# Dmel\CG15012 – GEO04055p1, Drosophila melanogaster

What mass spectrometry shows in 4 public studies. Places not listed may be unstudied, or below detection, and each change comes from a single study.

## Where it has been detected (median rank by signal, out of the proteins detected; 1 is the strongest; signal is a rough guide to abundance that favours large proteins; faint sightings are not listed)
S2R+ cells [no. 1600 of 4200 (1 study)]
head [no. 3300 of 6200 (2 studies, 3200 to 3400)]

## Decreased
P. entomophila infection (16 h) vs uninfected [dissected guts of adult female Drosophila melanogaster]: 1.6x (n=5)